## CBLN3 – Cerebellin-3 in Homo sapiens

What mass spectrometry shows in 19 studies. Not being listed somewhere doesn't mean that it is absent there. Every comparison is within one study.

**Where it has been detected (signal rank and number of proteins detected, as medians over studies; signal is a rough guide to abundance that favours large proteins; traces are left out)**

  Purkinje cells  rank 530 of 3400 (1 study)
  cerebrospinal fluid  rank 410 of 900 (13 studies, middle half 270 to 480)
  cerebellum  rank 1100 of 3500 (4 studies, 820 to 2000)
  Merkel cell carcinoma xenograft tumor (Homo sapiens with Mus musculus)  rank 6900 of 11000 (1 study)

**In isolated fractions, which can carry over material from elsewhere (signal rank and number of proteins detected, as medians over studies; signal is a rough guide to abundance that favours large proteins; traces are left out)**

  cerebrospinal fluid, bead-enriched fraction  rank 240 of 880 (1 study)

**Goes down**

  1% blood spike-in vs no blood — cerebrospinal fluid from human donors — 5.2-fold (n=4)
  Alzheimer's disease vs control — human cerebrospinal fluid — 1.8-fold (n=15)